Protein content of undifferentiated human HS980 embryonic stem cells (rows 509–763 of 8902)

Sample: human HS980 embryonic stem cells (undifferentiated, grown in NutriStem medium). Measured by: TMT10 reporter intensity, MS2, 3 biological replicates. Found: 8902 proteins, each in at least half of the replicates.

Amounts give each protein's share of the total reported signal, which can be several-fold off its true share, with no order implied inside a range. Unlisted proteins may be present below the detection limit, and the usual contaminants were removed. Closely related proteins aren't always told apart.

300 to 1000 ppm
• ABCE1
• ABCF2
• ACO2
• ACSL3
• ADSS2
• AFG2A
• AHCTF1
• AHNAK2
• AHSA1
• AIMP1
• AKR1B1
• ANK3
• ANKRD17
• ANLN
• ANXA1
• AP3D1
• API5
• APOE
• ARHGEF2
• ARID3B
• ASNS
• BCAP31
• BIRC6
• BMS1
• BOD1L1
• BPTF
• BTF3
• BUB1B
• CAPN1
• CCAR1
• CCDC6
• CD2AP
• CDC42BPB
• CDC5L
• CEBPZ
• CEP170
• CHD1
• CHORDC1
• CKAP4
• CKB
• CLIP1
• CLUH
• COPG1
• CPSF1
• CSTF3
• CTNND1
• CTSD
• CTTN
• CUL1
• CUL3
• CYFIP1
• DDX23
• DDX24
• DDX27
• DDX39A
• DDX42
• DDX54
• DHX29
• DHX30
• DIS3
• DKC1
• DLGAP5
• DNAJA1
• DNAJC7
• DNM1L
• DNM2
• DNTTIP2
• DSG2
• EDF1
• EIF2A
• EIF2S1
• EIF2S2
• EIF2S3/EIF2S3B
• EIF3E
• EIF3G
• EIF3I
• EIF4A3
• EIF4G3
• ELAC2
• ENAH
• ERC1
• ERCC6L
• EXOSC10
• FARSB
• FKBP10
• FKBP3
• FKBP5
• FUBP3
• GBF1
• GCC2
• GEMIN5
• GFM1
• GFPT2
• GIGYF2
• GLOD4
• GNL3
• GRIPAP1
• GTF3C1
• GTPBP4
• HADHA
• HDGF
• HMMR
• HNRNPA0
• HNRNPAB
• HNRNPDL
• HNRNPF
• HNRNPUL1
• HSPA1B/HSPA1A
• HSPG2
• IMPDH2
• IPO7
• IPO9
• ITGA6
• ITGB1
• JUP
• KIAA1217
• KIF1A
• KIF2C
• KLC1
• LAMB1
• LAP3
• LIG3
• LIMA1
• LRBA
• LRRC47
• MAP1A
• MDH1
• METAP2
• MIA3
• MYL12A/MYL12B
• MYO1B
• MYO6
• NARS1
• NCKAP1
• NDUFS1
• NHERF1
• NOC2L
• NOP58
• NRDC
• NSDHL
• NSF
• NUFIP2
• NUP133
• NUP214
• NUP50
• OGA
• OPA1
• PABPC4
• PACSIN2
• PAK2
• PBDC1
• PBRM1
• PDHB
• PDIA6
• PDLIM5
• PEBP1
• PFKP
• PHB1
• PIK3C2A
• PLCB3
• PLCG1
• PNPT1
• PODXL
• POLR1A
• PPA1
• PPID
• PPM1G
• PPP1R12A
• PPP2R2A
• PRDX3
• PRMT5
• PRPF19
• PRPF40A
• PRPS1
• PSMA1
• PSMA6
• PSMC6
• PSMD13
• PSMD6
• PUM3
• PYGB
• PYGL
• RAB1A
• RAB3GAP2
• RANBP1
• RBM25
• RBM28
• RDX
• RNMT
• ROCK1
• ROCK2
• RPAP3
• RPL10
• RPL11
• RPL13
• RPL15
• RPL17
• RPL18
• RPL21
• RPL23A
• RPL24
• RPL26
• RPL30
• RPL32
• RPL7A
• RPL9
• RPLP2
• RPS12
• RPS7
• RPSA
• RUVBL1
• SAE1
• SALL4
• SARS1
• SEC23IP
• SEC31A
• SEPTIN7
• SERPINB9
• SET/SETSIP
• SLC25A13
• SLK
• SPATS2L
• SQLE
• SUPT6H
• SYMPK
• TAGLN2
• TFAM
• THOC2
• TIMM44
• TOMM70
• TPX2
• TRIP12
• TUBB2A
• TUBB6
• TXLNG
• UACA
• UBA6
• UGDH
• UGGT1
• UMPS
• UNC45A
• UQCRC2
• USP14
• USP5
• VCAN
• VDAC2
• WARS1
• WDR44
• XPO7
• YWHAH
• YWHAQ
• ZC3H15
• ZMYND8
• ZNF462
• ZYX